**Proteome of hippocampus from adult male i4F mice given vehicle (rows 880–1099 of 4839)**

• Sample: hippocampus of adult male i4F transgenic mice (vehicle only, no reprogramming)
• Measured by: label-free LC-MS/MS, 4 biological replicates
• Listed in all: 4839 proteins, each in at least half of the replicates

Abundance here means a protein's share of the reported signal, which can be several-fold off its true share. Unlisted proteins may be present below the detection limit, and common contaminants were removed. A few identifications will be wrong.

| symbol | protein id | description | abundance (ppm) |
| --- | --- | --- | --- |
| Hnrnpab | Q99020 | Heterogeneous nuclear ribonucleoprotein A/B | 150 |
| Mtx1 | P47802 | Metaxin-1 | 150 |
| Ap1g1 | P22892 | AP-1 complex subunit gamma-1 | 150 |
| Pitpnm2 | Q6ZPQ6 | Membrane-associated phosphatidylinositol transfer protein 2 | 150 |
| Hnrnpa1 | P49312 | Heterogeneous nuclear ribonucleoprotein A1 | 150 |
| Lgalsl | Q8VED9 | Galectin-related protein | 150 |
| Prxl2b | Q9DB60 | Prostamide/prostaglandin F synthase | 150 |
| Gdap1l1 | Q8VE33 | Ganglioside-induced differentiation-associated protein 1-like 1 | 150 |
| Pdcd5 | P56812 | Programmed cell death protein 5 | 150 |
| Iqgap2 | Q3UQ44 | Ras GTPase-activating-like protein IQGAP2 | 150 |
| Ppp2r5e | Q61151 | Serine/threonine-protein phosphatase 2A 56 kDa regulatory subunit epsilon isoform | 150 |
| Epm2aip1 | Q8VEH5 | EPM2A-interacting protein 1 | 150 |
| Gk | Q64516 | Glycerol kinase | 150 |
| Hgs | Q99LI8 | Hepatocyte growth factor-regulated tyrosine kinase substrate | 150 |
| Tnpo3 | Q6P2B1 | Transportin-3 | 150 |
| Calb1 | P12658 | Calbindin | 150 |
| Copb1 | Q9JIF7 | Coatomer subunit beta | 150 |
| Hsp90aa1 | P07901 | Heat shock protein HSP 90-alpha | 150 |
| Sgta | Q8BJU0 | Small glutamine-rich tetratricopeptide repeat-containing protein alpha | 150 |
| Sh3bgrl | Q9JJU8 | Adapter Sh3bgrl | 150 |
| Sub1 | P11031 | Activated RNA polymerase II transcriptional coactivator p15 | 150 |
| Trim3 | Q9R1R2 | Tripartite motif-containing protein 3 | 150 |
| Cul5 | Q9D5V5 | Cullin-5 | 150 |
| Crip2 | Q9DCT8 | Cysteine-rich protein 2 | 150 |
| Atl1 | Q8BH66 | Atlastin-1 | 150 |
| Pld3 | O35405 | 5'-3' exonuclease PLD3 | 150 |
| Cacna2d3 | Q9Z1L5 | Voltage-dependent calcium channel subunit alpha-2/delta-3 | 150 |
| Pfdn1 | Q9CWM4 | Prefoldin subunit 1 | 140 |
| Cpne7 | Q0VE82 | Copine-7 | 140 |
| Gak | Q99KY4 | Cyclin-G-associated kinase | 140 |
| Slc32a1 | O35633 | Vesicular inhibitory amino acid transporter | 140 |
| Hnrnph1 | O35737 | Heterogeneous nuclear ribonucleoprotein H | 140 |
| Ube2m | P61082 | NEDD8-conjugating enzyme Ubc12 | 140 |
| Prps1 | Q9D7G0 | Ribose-phosphate pyrophosphokinase 1 | 140 |
| Mccc2 | Q3ULD5 | Methylcrotonoyl-CoA carboxylase beta chain, mitochondrial | 140 |
| Nampt | Q99KQ4 | Nicotinamide phosphoribosyltransferase | 140 |
| Snx3 | O70492 | Sorting nexin-3 | 140 |
| Psme1 | P97371 | Proteasome activator complex subunit 1 | 140 |
| Hadh | Q61425 | Hydroxyacyl-coenzyme A dehydrogenase, mitochondrial | 140 |
| Acan | Q61282 | Aggrecan core protein | 140 |
| Acad8 | Q9D7B6 | Isobutyryl-CoA dehydrogenase, mitochondrial | 140 |
| Dnajc5 | P60904 | DnaJ homolog subfamily C member 5 | 140 |
| Nlgn3 | Q8BYM5 | Neuroligin-3 | 140 |
| Rgs14 | P97492 | Regulator of G-protein signaling 14 | 140 |
| Rpl31 | P62900 | Large ribosomal subunit protein eL31 | 140 |
| Rab5c | P35278 | Ras-related protein Rab-5C | 140 |
| Itpa | Q9D892 | Inosine triphosphate pyrophosphatase | 140 |
| Slk | O54988 | STE20-like serine/threonine-protein kinase | 140 |
| Mtatp8 | P03930 | ATP synthase F(0) complex subunit 8 | 140 |
| Erp29 | P57759 | Endoplasmic reticulum resident protein 29 | 140 |
| Stim2 | P83093 | Stromal interaction molecule 2 | 140 |
| Acadm | P45952 | Medium-chain specific acyl-CoA dehydrogenase, mitochondrial | 140 |
| Rab35 | Q6PHN9 | Ras-related protein Rab-35 | 140 |
| Smap1 | Q91VZ6 | Stromal membrane-associated protein 1 | 140 |
| Npm1 | Q61937 | Nucleophosmin | 140 |
| Cops8 | Q8VBV7 | COP9 signalosome complex subunit 8 | 140 |
| Dpp3 | Q99KK7 | Dipeptidyl peptidase 3 | 140 |
| Rps12 | P63323 | Small ribosomal subunit protein eS12 | 140 |
| Pip4k2c | Q91XU3 | Phosphatidylinositol 5-phosphate 4-kinase type-2 gamma | 140 |
| Dclk1 | Q9JLM8 | Serine/threonine-protein kinase DCLK1 | 140 |
| Cacybp | Q9CXW3 | Calcyclin-binding protein | 140 |
| Eci1 | P42125 | Enoyl-CoA delta isomerase 1, mitochondrial | 140 |
| Rab3gap2 | Q8BMG7 | Rab3 GTPase-activating protein non-catalytic subunit | 140 |
| Prpsap2 | Q8R574 | Phosphoribosyl pyrophosphate synthase-associated protein 2 | 140 |
| Rps11 | P62281 | Small ribosomal subunit protein uS17 | 140 |
| Plxna1 | P70206 | Plexin-A1 | 140 |
| Sh3bgrl2 | Q8BG73 | SH3 domain-binding glutamic acid-rich-like protein 2 | 140 |
| Snx2 | Q9CWK8 | Sorting nexin-2 | 140 |
| Rpl15 | Q9CZM2 | Large ribosomal subunit protein eL15 | 140 |
| Mars1 | Q68FL6 | Methionine--tRNA ligase, cytoplasmic | 140 |
| Iars1 | Q8BU30 | Isoleucine--tRNA ligase, cytoplasmic | 130 |
| Strap | Q9Z1Z2 | Serine-threonine kinase receptor-associated protein | 130 |
| Pdk3 | Q922H2 | [Pyruvate dehydrogenase (acetyl-transferring)] kinase isozyme 3, mitochondrial | 130 |
| Tars1 | Q9D0R2 | Threonine--tRNA ligase 1, cytoplasmic | 130 |
| Rpl3 | P27659 | Large ribosomal subunit protein uL3 | 130 |
| Plpp3 | Q99JY8 | Phospholipid phosphatase 3 | 130 |
| Mat2a | Q3THS6 | S-adenosylmethionine synthase isoform type-2 | 130 |
| Lingo1 | Q9D1T0 | Leucine-rich repeat and immunoglobulin-like domain-containing nogo receptor-interacting protein 1 | 130 |
| C1qbp | O35658 | Complement component 1 Q subcomponent-binding protein, mitochondrial | 130 |
| Cycs | P62897 | Cytochrome c, somatic | 130 |
| Srgap2 | Q91Z67 | SLIT-ROBO Rho GTPase-activating protein 2 | 130 |
| Dnajc11 | Q5U458 | DnaJ homolog subfamily C member 11 | 130 |
| Glrx3 | Q9CQM9 | Glutaredoxin-3 | 130 |
| Ccar2 | Q8VDP4 | Cell cycle and apoptosis regulator protein 2 | 130 |
| Cmpk2 | Q3U5Q7 | UMP-CMP kinase 2, mitochondrial | 130 |
| Gltp | Q9JL62 | Glycolipid transfer protein | 130 |
| Psph | Q99LS3 | Phosphoserine phosphatase | 130 |
| Afg3l2 | Q8JZQ2 | Mitochondrial inner membrane m-AAA protease component AFG3L2 | 130 |
| Rimbp2 | Q80U40 | RIMS-binding protein 2 | 130 |
| Mccc1 | Q99MR8 | Methylcrotonoyl-CoA carboxylase subunit alpha, mitochondrial | 130 |
| Sec22b | O08547 | Vesicle-trafficking protein SEC22b | 130 |
| Acsf2 | Q8VCW8 | Medium-chain acyl-CoA ligase ACSF2, mitochondrial | 130 |
| Unc13a | Q4KUS2 | Protein unc-13 homolog A | 130 |
| Exoc5 | Q3TPX4 | Exocyst complex component 5 | 130 |
| Rab6b | P61294 | Ras-related protein Rab-6B | 130 |
| Farp1 | F8VPU2 | FERM, ARHGEF and pleckstrin domain-containing protein 1 | 130 |
| Eif3c | Q8R1B4 | Eukaryotic translation initiation factor 3 subunit C | 130 |
| Klc2 | O88448 | Kinesin light chain 2 | 130 |
| Aspa | Q8R3P0 | Aspartoacylase | 130 |
| Myo6 | Q64331 | Unconventional myosin-VI | 130 |
| Wdr13 | Q91V09 | WD repeat-containing protein 13 | 130 |
| Gabbr2 | Q80T41 | Gamma-aminobutyric acid type B receptor subunit 2 | 130 |
| Ppp3ca | P63328 | Protein phosphatase 3 catalytic subunit alpha | 130 |
| Ndufb6 | Q3UIU2 | NADH dehydrogenase [ubiquinone] 1 beta subcomplex subunit 6 | 130 |
| Sra1 | Q80VJ2 | Steroid receptor RNA activator 1 | 130 |
| Rab21 | P35282 | Ras-related protein Rab-21 | 130 |
| Map6d1 | Q14BB9 | MAP6 domain-containing protein 1 | 130 |
| Mpi | Q924M7 | Mannose-6-phosphate isomerase | 130 |
| Psmc1 | P62192 | 26S proteasome regulatory subunit 4 | 130 |
| Rps6ka2 | Q9WUT3 | Ribosomal protein S6 kinase alpha-2 | 130 |
| Tppp3 | Q9CRB6 | Tubulin polymerization-promoting protein family member 3 | 130 |
| Hnrnph2 | P70333 | Heterogeneous nuclear ribonucleoprotein H2 | 130 |
| Itpr1 | P11881 | Inositol 1,4,5-trisphosphate-gated calcium channel ITPR1 | 130 |
| Rala | P63321 | Ras-related protein Ral-A | 130 |
| Farsa | Q8C0C7 | Phenylalanine--tRNA ligase alpha subunit | 130 |
| Cops6 | O88545 | COP9 signalosome complex subunit 6 | 130 |
| Aplp1 | Q03157 | Amyloid beta precursor like protein 1 | 130 |
| Actr1a | P61164 | Alpha-centractin | 130 |
| Tenm2 | Q9WTS5 | Teneurin-2 | 130 |
| Snx1 | Q9WV80 | Sorting nexin-1 | 130 |
| Rpl10a | P53026 | Large ribosomal subunit protein uL1 | 130 |
| Nap1l4 | Q78ZA7 | Nucleosome assembly protein 1-like 4 | 130 |
| Psmd9 | Q9CR00 | 26S proteasome non-ATPase regulatory subunit 9 | 130 |
| Fkbp2 | P45878 | Peptidyl-prolyl cis-trans isomerase FKBP2 | 130 |
| Stx7 | O70439 | Syntaxin-7 | 130 |
| Cops7a | Q9CZ04 | COP9 signalosome complex subunit 7a | 130 |
| Clybl | Q8R4N0 | Citramalyl-CoA lyase, mitochondrial | 130 |
| Rdx | P26043 | Radixin | 130 |
| Sf3b1 | Q99NB9 | Splicing factor 3B subunit 1 | 130 |
| Hdhd2 | Q3UGR5 | Haloacid dehalogenase-like hydrolase domain-containing protein 2 | 130 |
| Fahd2a | Q3TC72 | Oxaloacetate tautomerase Fahd2a, mitochondrial | 120 |
| Ermn | Q5EBJ4 | Ermin | 120 |
| Cops3 | O88543 | COP9 signalosome complex subunit 3 | 120 |
| Psmd12 | Q9D8W5 | 26S proteasome non-ATPase regulatory subunit 12 | 120 |
| Hibch | Q8QZS1 | 3-hydroxyisobutyryl-CoA hydrolase, mitochondrial | 120 |
| Stat1 | P42225 | Signal transducer and activator of transcription 1 | 120 |
| Mtx2 | O88441 | Metaxin-2 | 120 |
| Rab3gap1 | Q80UJ7 | Rab3 GTPase-activating protein catalytic subunit | 120 |
| Cab39 | Q06138 | Calcium-binding protein 39 | 120 |
| Gsr | P47791 | Glutathione reductase, mitochondrial | 120 |
| Rpl27a | P14115 | Large ribosomal subunit protein uL15 | 120 |
| Atp5mk | Q78IK2 | ATP synthase F(0) complex subunit k, mitochondrial | 120 |
| Scn2a | B1AWN6 | Sodium channel protein type 2 subunit alpha | 120 |
| Arl3 | Q9WUL7 | ADP-ribosylation factor-like protein 3 | 120 |
| Syne1 | Q6ZWR6 | Nesprin-1 | 120 |
| Arhgef2 | Q60875 | Rho guanine nucleotide exchange factor 2 | 120 |
| Cryl1 | Q99KP3 | Lambda-crystallin homolog | 120 |
| Ddx6 | P54823 | Probable ATP-dependent RNA helicase DDX6 | 120 |
| Cntn2 | Q61330 | Contactin-2 | 120 |
| Pip4k2b | Q80XI4 | Phosphatidylinositol 5-phosphate 4-kinase type-2 beta | 120 |
| Lmnb2 | P21619 | Lamin-B2 | 120 |
| Lactb | Q9EP89 | Serine beta-lactamase-like protein LACTB, mitochondrial | 120 |
| Cep170b | Q80U49 | Centrosomal protein of 170 kDa protein B | 120 |
| Fam136a | Q9CR98 | Protein FAM136A | 120 |
| Tbcb | Q9D1E6 | Tubulin-folding cofactor B | 120 |
| Rap2b | P61226 | Ras-related protein Rap-2b | 120 |
| Atad1 | Q9D5T0 | Outer mitochondrial transmembrane helix translocase | 120 |
| Copb2 | O55029 | Coatomer subunit beta' | 120 |
| Sh3gl1 | Q62419 | Endophilin-A2 | 120 |
| Ruvbl1 | P60122 | RuvB-like 1 | 120 |
| Coq9 | Q8K1Z0 | Ubiquinone biosynthesis protein COQ9, mitochondrial | 120 |
| Them4 | Q3UUI3 | Acyl-coenzyme A thioesterase THEM4 | 120 |
| Dhrs1 | Q99L04 | Dehydrogenase/reductase SDR family member 1 | 120 |
| Eif5a | P63242 | Eukaryotic translation initiation factor 5A-1 | 120 |
| Myh14 | Q6URW6 | Myosin-14 | 120 |
| Snrnp200 | Q6P4T2 | U5 small nuclear ribonucleoprotein 200 kDa helicase | 120 |
| Ppm1a | P49443 | Protein phosphatase 1A | 120 |
| Ap1m1 | P35585 | AP-1 complex subunit mu-1 | 120 |
| Tjp1 | P39447 | Tight junction protein 1 | 120 |
| Plaa | P27612 | Phospholipase A-2-activating protein | 120 |
| Nceh1 | Q8BLF1 | Neutral cholesterol ester hydrolase 1 | 120 |
| Ykt6 | Q9CQW1 | Synaptobrevin homolog YKT6 | 120 |
| P01864 | P01864 | Ig gamma-2A chain C region secreted form | 120 |
| Tuba8 | Q9JJZ2 | Tubulin alpha-8 chain | 120 |
| Lin7a | Q8JZS0 | Protein lin-7 homolog A | 120 |
| Tbc1d24 | Q3UUG6 | TBC1 domain family member 24 | 120 |
| Lars1 | Q8BMJ2 | Leucine--tRNA ligase, cytoplasmic | 120 |
| Dynll1 | P63168 | Dynein light chain 1, cytoplasmic | 120 |
| Anxa11 | P97384 | Annexin A11 | 120 |
| Prkar1a | Q9DBC7 | cAMP-dependent protein kinase type I-alpha regulatory subunit | 120 |
| Slc12a2 | P55012 | Solute carrier family 12 member 2 | 120 |
| Rpl23a | P62751 | Large ribosomal subunit protein uL23 | 120 |
| Timm44 | O35857 | Mitochondrial import inner membrane translocase subunit TIM44 | 120 |
| Acsl1 | P41216 | Long-chain-fatty-acid--CoA ligase 1 | 120 |
| Phpt1 | Q9DAK9 | 14 kDa phosphohistidine phosphatase | 120 |
| Nt5c | Q9JM14 | 5'(3')-deoxyribonucleotidase, cytosolic type | 120 |
| Grm5 | Q3UVX5 | Metabotropic glutamate receptor 5 | 120 |
| Ndufb2 | Q9CPU2 | NADH dehydrogenase [ubiquinone] 1 beta subcomplex subunit 2, mitochondrial | 120 |
| Arl6ip5 | Q8R5J9 | PRA1 family protein 3 | 120 |
| Cnp | P16330 | 2',3'-cyclic-nucleotide 3'-phosphodiesterase | 120 |
| Sec23a | Q01405 | Protein transport protein Sec23A | 120 |
| Arhgap35 | Q91YM2 | Rho GTPase-activating protein 35 | 120 |
| C1qc | Q02105 | Complement C1q subcomponent subunit C | 120 |
| Astn1 | Q61137 | Astrotactin-1 | 120 |
| Psmb7 | P70195 | Proteasome subunit beta type-7 | 120 |
| Tmem65 | Q4VAE3 | Transmembrane protein 65 | 120 |
| Ighg2b | P01867 | Immunoglobulin heavy constant gamma 2B | 120 |
| Rpl22 | P67984 | Large ribosomal subunit protein eL22 | 120 |
| Cpne1 | Q8C166 | Copine-1 | 120 |
| Clic4 | Q9QYB1 | Chloride intracellular channel protein 4 | 120 |
| Eprs1 | Q8CGC7 | Bifunctional glutamate/proline--tRNA ligase | 120 |
| Cdc42bpb | Q7TT50 | Serine/threonine-protein kinase MRCK beta | 110 |
| Tbc1d10b | Q8BHL3 | TBC1 domain family member 10B | 110 |
| Gucy1b1 | O54865 | Guanylate cyclase soluble subunit beta-1 | 110 |
| Dusp3 | Q9D7X3 | Dual specificity protein phosphatase 3 | 110 |
| Tomm22 | Q9CPQ3 | Mitochondrial import receptor subunit TOM22 homolog | 110 |
| Rps7 | P62082 | Small ribosomal subunit protein eS7 | 110 |
| C3 | P01027 | Complement C3 | 110 |
| Vwa5a | Q99KC8 | von Willebrand factor A domain-containing protein 5A | 110 |
| Hprt1 | P00493 | Hypoxanthine-guanine phosphoribosyltransferase | 110 |
| Hepacam | Q640R3 | Hepatic and glial cell adhesion molecule | 110 |
| Anxa3 | O35639 | Annexin A3 | 110 |
| Ndufa11 | Q9D8B4 | NADH dehydrogenase [ubiquinone] 1 alpha subcomplex subunit 11 | 110 |
| Aifm1 | Q9Z0X1 | Apoptosis-inducing factor 1, mitochondrial | 110 |
| Blvra | Q9CY64 | Biliverdin reductase A | 110 |
| Padi2 | Q08642 | Protein-arginine deiminase type-2 | 110 |
| Erh | P84089 | Enhancer of rudimentary homolog | 110 |
| Fkbp3 | Q62446 | Peptidyl-prolyl cis-trans isomerase FKBP3 | 110 |
| Dhx15 | O35286 | ATP-dependent RNA helicase DHX15 | 110 |
| Fn3krp | Q8K274 | Ketosamine-3-kinase | 110 |